# Cope Coatomer subunit epsilon, Mus musculus (entries 1 to 205 of 410)

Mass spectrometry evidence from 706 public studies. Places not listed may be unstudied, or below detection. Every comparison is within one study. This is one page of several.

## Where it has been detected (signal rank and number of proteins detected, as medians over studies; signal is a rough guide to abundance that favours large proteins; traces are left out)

intestinal smooth muscle  rank 71 of 960 (1 study)
intestinal crypt (Paneth cell-enriched)  rank 120 of 1000 (1 study)
calvarial osteoblasts  rank 280 of 4800 (1 study)
proximal colon  rank 360 of 5900 (1 study)
mini-oocytes  rank 410 of 6000 (1 study)
Paneth cells (Mus musculus with Salmonella enterica)  rank 360 of 4600 (1 study)
pericytes  rank 380 of 5000 (1 study)
Paneth cells  rank 370 of 4600 (1 study)
granulosa cells  rank 310 of 3200 (1 study)
distal colon  rank 430 of 6000 (1 study)
large intestine  rank 510 of 7300 (1 study)
intestinal villus  rank 200 of 1000 (1 study)
pancreatic islets  rank 480 of 5500 (7 studies, 250 to 2600)
pancreatic beta cells  rank 370 of 2700 (2 studies, 220 to 530)
ileum  rank 460 of 3800 (2 studies, 440 to 480)
peritoneal macrophages  rank 630 of 6800 (1 study)
spermatocytes  rank 640 of 7000 (1 study)
pancreas  rank 540 of 4800 (4 studies, 400 to 630)
sublingual gland  rank 480 of 3900 (1 study)
pancreatic epithelial cells  rank 580 of 5400 (1 study)
oocytes and preimplantation embryos  rank 410 of 2600 (1 study)
TtT/GF cells  rank 360 of 2000 (1 study)
stomach  rank 760 of 7700 (3 studies, 640 to 1200)
lacrimal gland  rank 330 of 1500 (1 study)
Pfa1 cells  rank 570 of 4100 (1 study)
germinal vesicle oocytes  rank 560 of 3800 (2 studies, 550 to 580)
small intestine  rank 710 of 6000 (2 studies, 470 to 960)
round spermatids  rank 730 of 6100 (2 studies, 600 to 860)
intestinal epithelial cells  rank 800 of 7300 (1 study)
cardiac endothelial cells  rank 460 of 2100 (1 study)
liver-recruited macrophages  rank 670 of 4600 (1 study)
Ba/F3 cells  rank 690 of 4900 (3 studies, 620 to 1100)
submandibular gland  rank 620 of 3900 (1 study)
full-grown oocytes  rank 570 of 3200 (2 studies, 460 to 670)
aortic arch  rank 420 of 1700 (1 study)
dorsal root ganglion  rank 1000 of 8800 (2 studies, 920 to 1100)
paw skin  rank 900 of 6900 (2 studies, 790 to 1000)
spleen T cells  rank 630 of 3300 (1 study)
bone marrow neutrophils  rank 690 of 4000 (3 studies, 450 to 2100)
macrophages  rank 810 of 5500 (2 studies, 670 to 960)
small cell lung cancer cells  rank 830 of 5700 (1 study)
cortical astrocytes  rank 690 of 3900 (2 studies, 660 to 730)
gonadal adipose tissue  rank 900 of 6400 (1 study)
jejunum  rank 840 of 5400 (3 studies, 530 to 920)
NSC-34 cells  rank 920 of 6300 (1 study)
N9 microglia  rank 920 of 6300 (1 study)
cecum  rank 760 of 4200 (1 study)
MutuDC cells  rank 950 of 6400 (1 study)
iKras PDAC cells  rank 850 of 5100 (1 study)
prostate  rank 660 of 3100 (2 studies, 510 to 810)
AML cells  rank 900 of 5600 (1 study)
γδT17 cells  rank 950 of 6100 (1 study)
brain endothelial cells  rank 850 of 4900 (4 studies, 640 to 1500)
B16-F10 cells  rank 1100 of 7400 (1 study)
intestinal juice  rank 240 of 370 (1 study)
activated T cells  rank 620 of 2300 (1 study)
gonadal white adipocytes  rank 1100 of 7600 (1 study)
BV-2 cells  rank 1000 of 6000 (5 studies, 780 to 1000)
blood progenitor cells  rank 1200 of 8300 (1 study)
pre-B cells  rank 720 of 3000 (2 studies, 570 to 860)
retinal progenitor cells  rank 900 of 4700 (1 study)
NCU10K cells  rank 790 of 3600 (1 study)
mast cells  rank 1100 of 6600 (1 study)
2-cell embryo  rank 570 of 1800 (2 studies, 500 to 640)
cortical cultures (Mus musculus with Human alphaherpesvirus 1)  rank 850 of 4100 (1 study)
Hoxb8-derived macrophages  rank 960 of 5100 (2 studies, 850 to 1100)
cochlea  rank 480 of 1300 (1 study)
metaphase II oocytes  rank 550 of 1600 (1 study)
lung fibroblasts  rank 1100 of 7100 (1 study)
morula  rank 670 of 2400 (4 studies, 520 to 1800)
cortical neurons (Mus musculus with West Nile virus)  rank 970 of 4800 (1 study)
natural killer cells  rank 940 of 4600 (2 studies, 780 to 1100)
1-cell embryo  rank 630 of 2000 (2 studies, 550 to 700)
Hoxb8 progenitor cells  rank 970 of 4800 (1 study)
head  rank 1100 of 5800 (1 study)
Hepa 1-6 cells  rank 1100 of 6100 (2 studies, 880 to 1300)
embryonic fibroblasts  rank 1000 of 5000 (25 studies, middle half 800 to 1200)
spinal cord macrophages  rank 1300 of 8400 (1 study)
spinal cord neural stem cells  rank 1100 of 5400 (1 study)
LM3 cells  rank 1100 of 5800 (1 study)
hepatoma cells  rank 1300 of 8600 (1 study)
colon secretory progenitor cells  rank 490 of 1100 (1 study)
bEnd.3 cells  rank 1100 of 5300 (2 studies, 940 to 1200)
NIH-3T3 cells  rank 950 of 4300 (9 studies, middle half 880 to 1300)
fetal liver HSPCs  rank 900 of 3800 (1 study)
C2C12 myoblasts  rank 610 of 1700 (1 study)
MIN6 cells  rank 1100 of 5600 (2 studies, 610 to 1600)
neural progenitor cells  rank 720 of 2400 (3 studies, 630 to 1900)
sciatic nerve  rank 1100 of 5500 (6 studies, 850 to 1700)
alveolar macrophages  rank 950 of 4000 (1 study)
colon enterocytes  rank 590 of 1500 (1 study)
3T3-L1 adipocytes  rank 840 of 3000 (1 study)
epididymal white adipose tissue  rank 1100 of 4800 (5 studies, 690 to 1500)
cortical cultures  rank 1000 of 4200 (1 study)
forebrain  rank 1400 of 7600 (1 study)
neuroblastoma tumor  rank 1400 of 8200 (2 studies, 840 to 2000)
subcutaneous white adipose tissue  rank 1200 of 6100 (3 studies, 830 to 1800)
Hoxb8-derived neutrophils  rank 990 of 3900 (1 study)
4-cell embryo  rank 660 of 1700 (4 studies, 530 to 1800)
midbrain  rank 1100 of 5100 (1 study)
glomeruli  rank 1600 of 9700 (1 study)
8-cell embryo  rank 690 of 1900 (4 studies, 530 to 1800)
oocytes  rank 720 of 2000 (7 studies, 530 to 1200)
tenocytes  rank 1300 of 6200 (1 study)
activated B cells  rank 1400 of 7800 (2 studies, 1200 to 1700)
embryo head  rank 1400 of 7400 (1 study)
cortical thymic epithelial cells  rank 880 of 2900 (1 study)
bone marrow-derived macrophages (Mus musculus with Mycobacterium avium)  rank 750 of 2100 (1 study)
CD4+ T cells  rank 1300 of 6600 (8 studies, middle half 1100 to 2200)
colon  rank 940 of 3300 (12 studies, middle half 840 to 1000)
lymph node fibroblastic reticular cells  rank 860 of 2800 (1 study)
dorsal root ganglion macrophages  rank 710 of 1900 (1 study)
thymus  rank 1500 of 7800 (3 studies, 850 to 1500)
CD8+ T cells  rank 1300 of 6500 (15 studies, middle half 990 to 1700)
spleen  rank 1300 of 6300 (12 studies, middle half 1200 to 1600)
colon epithelial cells  rank 1100 of 4700 (5 studies, 820 to 2200)
C2C12 cells  rank 1400 of 7200 (1 study)
anterior presomitic mesoderm  rank 1400 of 7500 (1 study)
cardiac outflow tract  rank 1300 of 6200 (1 study)
posterior presomitic mesoderm  rank 1400 of 7400 (1 study)
ovary  rank 1400 of 6900 (2 studies, 1100 to 1700)
forebrain excitatory neurons  rank 1100 of 4700 (1 study)
lung  rank 1300 of 5700 (18 studies, middle half 1100 to 1500)
LSK hematopoietic stem and progenitor cells  rank 670 of 1500 (1 study)
podocytes  rank 1300 of 5500 (2 studies, 1200 to 1400)
osteoclasts  rank 1000 of 3400 (1 study)
colonic mucus  rank 670 of 1500 (1 study)
AML12 cells  rank 1100 of 4100 (3 studies, 930 to 1200)
pancreatic cancer cells  rank 1500 of 7100 (1 study)
B16 cells  rank 1300 of 5600 (1 study)
somites  rank 1500 of 7500 (1 study)
skin fibroblasts  rank 1300 of 5400 (1 study)
cytotoxic T cells  rank 1400 of 6600 (5 studies, 700 to 1700)
alveolar type 2 cells  rank 1100 of 3700 (1 study)
kidney medullary cells  rank 1100 of 4200 (1 study)
preCFU-E bone marrow progenitors  rank 1200 of 4400 (1 study)
colon absorptive progenitor cells  rank 720 of 1600 (1 study)
liver  rank 1200 of 4800 (89 studies, middle half 1100 to 1500)
preosteoclasts  rank 1300 of 5600 (1 study)
liver endothelial cells  rank 1100 of 4100 (1 study)
marginal zone B cells  rank 1300 of 4900 (1 study)
splenic marginal zone B cells  rank 1300 of 4900 (1 study)
intestinal organoids  rank 1200 of 4600 (3 studies, 1100 to 1400)
hematopoietic progenitor cells  rank 1500 of 6600 (1 study)
small intestine epithelium  rank 1200 of 4200 (2 studies, 990 to 1400)
T-cell blasts  rank 1200 of 4100 (1 study)
IMG microglial cells  rank 1600 of 7700 (2 studies, 1100 to 2100)
primary neurons  rank 1800 of 9200 (1 study)
kidney  rank 1300 of 5100 (27 studies, middle half 1100 to 1700)
pulmonary artery smooth muscle cells  rank 880 of 2200 (1 study)
activated splenocytes  rank 1300 of 5000 (1 study)
primary myoblasts  rank 1300 of 5000 (2 studies, 1000 to 1600)
skin  rank 960 of 2600 (4 studies, 890 to 1300)
tail tendon  rank 900 of 2300 (1 study)
CLU177 cells  rank 1200 of 4100 (1 study)
liver sinusoidal endothelial cells  rank 1500 of 6500 (1 study)
embryo  rank 1400 of 5400 (2 studies, 1200 to 1600)
gastruloids  rank 1300 of 5000 (1 study)
hematopoietic stem cells  rank 1300 of 5100 (2 studies, 810 to 1900)
kidney glomerulus  rank 1800 of 8800 (1 study)
bone marrow-derived macrophages  rank 1100 of 3600 (13 studies, middle half 890 to 1500)
intestine  rank 1500 of 6000 (4 studies, 1100 to 1700)
C2C12 myotubes  rank 1200 of 3700 (4 studies, 630 to 1600)
cortical neurons  rank 1400 of 5500 (7 studies, 950 to 3400)
bone marrow monocytes  rank 1200 of 4100 (1 study)
glomerulus  rank 1400 of 5100 (4 studies, 1200 to 2400)
spermatogonia  rank 1500 of 5900 (2 studies, 780 to 2200)
immortalized macrophages  rank 1100 of 3400 (2 studies, 990 to 1300)
fibroblasts  rank 1600 of 6400 (2 studies, 820 to 2300)
MH22a cells  rank 1600 of 6300 (1 study)
cortical GFP-negative cells  rank 1200 of 3900 (2 studies, 980 to 1500)
bone marrow-derived dendritic cells (Mus musculus with Murine coronavirus)  rank 1000 of 2600 (1 study)
Y1 cells  rank 1200 of 3400 (1 study)
bone marrow pro/pre-B cells  rank 1300 of 4200 (1 study)
preMegE bone marrow progenitors  rank 1300 of 4200 (1 study)
visceral adipose tissue  rank 1600 of 6300 (2 studies, 1400 to 1800)
reprogrammed hepatocytes  rank 1300 of 3800 (1 study)
splenic red pulp macrophages  rank 1600 of 6400 (1 study)
late 2-cell embryo  rank 1500 of 5200 (2 studies, 1100 to 1800)
bone marrow-derived dendritic cells  rank 1100 of 2900 (2 studies)
aorta  rank 1400 of 4400 (3 studies, 1100 to 1500)
peripheral nerve  rank 1100 of 2900 (1 study)
RAW264.7 cells  rank 1500 of 5100 (4 studies, 1200 to 1700)
colon crypt stem cells  rank 830 of 1600 (1 study)
LLC cells  rank 1600 of 5500 (1 study)
cultured microglia  rank 1800 of 7000 (1 study)
glomerular endothelial cells  rank 1300 of 4000 (1 study)
lung tumor  rank 1500 of 5000 (2 studies)
Neuro-2a cells  rank 1500 of 5200 (4 studies, 990 to 2100)
immortalized bone marrow-derived macrophages  rank 1500 of 4800 (4 studies, 860 to 2100)
neural retina  rank 1700 of 6200 (2 studies, 1000 to 2300)
renal proximal tubule cells  rank 960 of 2000 (1 study)
embryonic cerebral cortex  rank 1700 of 6200 (2 studies, 1400 to 1900)
hippocampal CA pyramidal cell layer  rank 1300 of 3800 (1 study)
pancreatic cancer organoids  rank 1600 of 5100 (1 study)
back skin  rank 1300 of 3600 (1 study)
saliva  rank 1100 of 2700 (1 study)
lens  rank 1200 of 3100 (2 studies)
muscle stem cells  rank 1700 of 5900 (2 studies, 1500 to 1800)
MEF cells  rank 1600 of 5100 (1 study)
bone marrow  rank 1700 of 6200 (3 studies, 1200 to 2000)
lung adenocarcinoma cells  rank 1700 of 5500 (1 study)
mesangial cells  rank 1300 of 3500 (1 study)
MII oocytes  rank 1600 of 5200 (3 studies, 610 to 1800)
forepaw  rank 1300 of 3500 (1 study)